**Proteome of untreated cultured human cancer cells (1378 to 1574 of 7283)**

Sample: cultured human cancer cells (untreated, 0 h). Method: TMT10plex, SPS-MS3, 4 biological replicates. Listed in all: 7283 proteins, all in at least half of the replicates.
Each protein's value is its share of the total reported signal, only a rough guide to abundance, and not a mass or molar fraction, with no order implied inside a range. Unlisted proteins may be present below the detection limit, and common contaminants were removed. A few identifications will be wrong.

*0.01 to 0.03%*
gene,name
AAR2,Protein AAR2 homolog
ACSF3,"Malonate--CoA ligase ACSF3, mitochondrial"
AFDN,Afadin
ALDOC,Fructose-bisphosphate aldolase C
ANXA4,Annexin A4
APP,Amyloid-beta precursor protein
APRT,Adenine phosphoribosyltransferase
ARF1/ARF3,ADP-ribosylation factor 1
ARF6,ADP-ribosylation factor 6
ARID4B,AT-rich interactive domain-containing protein 4B
ARL3,ADP-ribosylation factor-like protein 3
ASPH,Aspartyl/asparaginyl beta-hydroxylase
ATL3,Atlastin-3
ATP6V1B2,"V-type proton ATPase subunit B, brain isoform"
AUP1,Lipid droplet-regulating VLDL assembly factor AUP1
BRIX1,Ribosome biogenesis protein BRX1 homolog
BUB1B,Mitotic checkpoint serine/threonine-protein kinase BUB1 beta
CAPZA1,F-actin-capping protein subunit alpha-1
CCDC93,Coiled-coil domain-containing protein 93
CHAF1A,Chromatin assembly factor 1 subunit A
CHD7,Chromodomain-helicase-DNA-binding protein 7
CKAP2L,Cytoskeleton-associated protein 2-like
CMPK1,UMP-CMP kinase
CNDP2,Cytosolic non-specific dipeptidase
COLGALT1,Procollagen galactosyltransferase 1
CORO7-PAM16,Coronin
CPNE3,Copine-3
CPOX,"Oxygen-dependent coproporphyrinogen-III oxidase, mitochondrial"
CPSF6,Cleavage and polyadenylation specificity factor subunit 6
CPT2,"Carnitine O-palmitoyltransferase 2, mitochondrial"
CSK,Tyrosine-protein kinase CSK
CUX1,Homeobox protein cut-like 1
DCP1A,mRNA-decapping enzyme 1A
DDI2,Protein DDI1 homolog 2
DDX20,Probable ATP-dependent RNA helicase DDX20
DDX31,ATP-dependent DNA helicase DDX31
DDX54,ATP-dependent RNA helicase DDX54
DLST,"Dihydrolipoyllysine-residue succinyltransferase component of 2-oxoglutarate dehydrogenase complex, mitochondrial"
DOCK1,Dedicator of cytokinesis 1
DUSP12,Dual specificity protein phosphatase 12
DYNC1LI1,Cytoplasmic dynein 1 light intermediate chain 1
ECD,Protein ecdysoneless homolog
ECI2,Enoyl-CoA delta isomerase 2
EHMT2,[histone H3]-lysine(9) N-methyltransferase
EIF3F,Eukaryotic translation initiation factor 3 subunit F
ELOB,Elongin-B
EPN1,Epsin-1
EPS15L1,Epidermal growth factor receptor substrate 15-like 1
ERLIN2,Erlin-2
FKBP3,Peptidyl-prolyl cis-trans isomerase FKBP3
FTH1,Ferritin heavy chain
GAPVD1,GTPase-activating protein and VPS9 domain-containing protein 1
GDAP1,Ganglioside-induced differentiation-associated protein 1
GNG12,Guanine nucleotide-binding protein G(I)/G(S)/G(O) subunit gamma-12
GNPDA1,Glucosamine-6-phosphate deaminase 1
GOPC,Golgi-associated PDZ and coiled-coil motif-containing protein
GPKOW,G-patch domain and KOW motifs-containing protein
GRIPAP1,GRIP1-associated protein 1
GTF2F1,General transcription factor IIF subunit 1
GTF3C2,General transcription factor 3C polypeptide 2
HEATR1,HEAT repeat-containing protein 1
HEXB,Beta-hexosaminidase subunit beta
HMGN1,Non-histone chromosomal protein HMG-14
HNRNPLL,Heterogeneous nuclear ribonucleoprotein L-like
ILVBL,2-hydroxyacyl-CoA lyase 2
ISG15,Ubiquitin-like protein ISG15
IWS1,Protein IWS1 homolog
KANK2,KN motif and ankyrin repeat domain-containing protein 2
KDM5C,Lysine-specific demethylase 5C
KLC2,Kinesin light chain 2
KMT2A,Histone-lysine N-methyltransferase 2A
KNSTRN,Small kinetochore-associated protein
KRR1,KRR1 small subunit processome component homolog
LACTB2,Endoribonuclease LACTB2
LETM1,Mitochondrial proton/calcium exchanger protein
LRBA,Lipopolysaccharide-responsive and beige-like anchor protein
LRRFIP1,Leucine-rich repeat flightless-interacting protein 1
LUC7L,Putative RNA-binding protein Luc7-like 1
M6PR,Cation-dependent mannose-6-phosphate receptor
MAP2K6,Dual specificity mitogen-activated protein kinase kinase 6
MAP7D1,MAP7 domain-containing protein 1
MAPRE1,Microtubule-associated protein RP/EB family member 1
MARK2,Serine/threonine-protein kinase MARK2
MAZ,Myc-associated zinc finger protein
MBNL1,Muscleblind-like protein 1
MEPCE,7SK snRNA methylphosphate capping enzyme
MIPEP,Mitochondrial intermediate peptidase
MPRIP,Myosin phosphatase Rho-interacting protein
MRE11,Double-strand break repair protein
MRPL43,Large ribosomal subunit protein mL43
MRPL9,Large ribosomal subunit protein bL9m
MRPS18A,Large ribosomal subunit protein mL66
MRPS26,Small ribosomal subunit protein mS26
MRPS31,Small ribosomal subunit protein mS31
MRPS5,Small ribosomal subunit protein uS5m
MRTO4,mRNA turnover protein 4 homolog
MTOR,Serine/threonine-protein kinase mTOR
NANS,N-acetylneuraminate-9-phosphate synthase
NAPA,Alpha-soluble NSF attachment protein
NDUFC2/NDUFC2-KCTD14,NADH dehydrogenase [ubiquinone] 1 subunit C2
NDUFS6,"NADH dehydrogenase [ubiquinone] iron-sulfur protein 6, mitochondrial"
NFU1,"NFU1 iron-sulfur cluster scaffold homolog, mitochondrial"
NIP7,60S ribosome subunit biogenesis protein NIP7 homolog
NSD2,Histone-lysine N-methyltransferase NSD2
NTPCR,Cancer-related nucleoside-triphosphatase
NUFIP2,FMR1-interacting protein NUFIP2
NUP133,Nuclear pore complex protein Nup133
NUP210,Nuclear pore membrane glycoprotein 210
NXN,Nucleoredoxin
OTUB1,Ubiquitin thioesterase OTUB1
OXSR1,Serine/threonine-protein kinase OSR1
PAF1,RNA polymerase II-associated factor 1 homolog
PAFAH1B3,Platelet-activating factor acetylhydrolase IB subunit alpha1
PATL1,Protein PAT1 homolog 1
PDAP1,28 kDa heat- and acid-stable phosphoprotein
PEBP1,Phosphatidylethanolamine-binding protein 1
PELP1,"Proline-, glutamic acid- and leucine-rich protein 1"
PEPD,Xaa-Pro dipeptidase
PFDN5,Prefoldin subunit 5
PHIP,PH-interacting protein
PMPCA,Mitochondrial-processing peptidase subunit alpha
PMPCB,Mitochondrial-processing peptidase subunit beta
PNKP,Bifunctional polynucleotide phosphatase/kinase
POLD2,DNA polymerase delta subunit 2
PPIP5K2,Inositol hexakisphosphate and diphosphoinositol-pentakisphosphate kinase 2
PPP1R18,Phostensin
PPP1R7,Protein phosphatase 1 regulatory subunit 7
PPP4R1,Serine/threonine-protein phosphatase 4 regulatory subunit 1
PPP6C,Serine/threonine-protein phosphatase 6 catalytic subunit
PPP6R3,Serine/threonine-protein phosphatase 6 regulatory subunit 3
PSMB7,Proteasome subunit beta type-7
PSMD12,26S proteasome non-ATPase regulatory subunit 12
PSPH,Phosphoserine phosphatase
PTGFRN,Prostaglandin F2 receptor negative regulator
PTGR1,Prostaglandin reductase 1
RAB11B/RAB11A,Ras-related protein Rab-11B
RAB1A,Ras-related protein Rab-1A
RAF1,RAF proto-oncogene serine/threonine-protein kinase
RAP1B/RAP1BL,Ras-related protein Rap-1b
RAVER1,Ribonucleoprotein PTB-binding 1
RBBP7,Histone-binding protein RBBP7
RBM19,Probable RNA-binding protein 19
RBM33,RNA-binding protein 33
RFC3,Replication factor C subunit 3
RPF2,Ribosome production factor 2 homolog
RPL22,Large ribosomal subunit protein eL22
RPL36,Large ribosomal subunit protein eL36
RPL38,Large ribosomal subunit protein eL38
RPS28,Small ribosomal subunit protein eS28
RRP1B,Ribosomal RNA processing protein 1 homolog B
RRP7A,Ribosomal RNA-processing protein 7 homolog A
RRP8,Ribosomal RNA-processing protein 8
SAP130,Histone deacetylase complex subunit SAP130
SERPINB6,Serpin B6
SFN,14-3-3 protein sigma
SMAD4,Mothers against decapentaplegic homolog 4
SPR,Sepiapterin reductase
SRA1,Steroid receptor RNA activator 1
SRBD1,S1 RNA-binding domain-containing protein 1
SREK1,Splicing regulatory glutamine/lysine-rich protein 1
SRSF5,Serine/arginine-rich splicing factor 5
SRSF9,Serine/arginine-rich splicing factor 9
STRN4,Striatin-4
STUB1,E3 ubiquitin-protein ligase CHIP
SUGP1,SURP and G-patch domain-containing protein 1
SUMO3,Small ubiquitin-related modifier 3
TARDBP,TAR DNA-binding protein 43
TARS2,"Threonine--tRNA ligase, mitochondrial"
TATDN1,Deoxyribonuclease TATDN1
TOP3B,DNA topoisomerase 3-beta-1
TP53I3,Quinone oxidoreductase PIG3
TRAFD1,TRAF-type zinc finger domain-containing protein 1
TRIR,Telomerase RNA component interacting RNase
TRRAP,Transformation/transcription domain-associated protein
TSNAX,Translin-associated protein X
TSR1,Pre-rRNA-processing protein TSR1 homolog
TTC4,Tetratricopeptide repeat protein 4
TTLL4,Tubulin monoglutamylase TTLL4
TXLNG,Gamma-taxilin
UBE2V2,Ubiquitin-conjugating enzyme E2 variant 2
UBE3A,Ubiquitin-protein ligase E3A
UBQLN4,Ubiquilin-4
UNC45A,Protein unc-45 homolog A
UPF2,Regulator of nonsense transcripts 2
USP15,Ubiquitin carboxyl-terminal hydrolase 15
USP9X,Ubiquitin carboxyl-terminal hydrolase 9X
VAT1,Synaptic vesicle membrane protein VAT-1 homolog
WARS2,"Tryptophan--tRNA ligase, mitochondrial"
WASHC4,WASH complex subunit 4
XRCC1,X-ray repair cross complementing 1
YTHDF2,YTH domain-containing family protein 2
ZC3H11A,Zinc finger CCCH domain-containing protein 11A
ZCCHC8,Zinc finger CCHC domain-containing protein 8
ZFAND6,AN1-type zinc finger protein 6
ZMYM3,Zinc finger MYM-type protein 3
ZMYM4,Zinc finger MYM-type protein 4
ZNF687,Zinc finger protein 687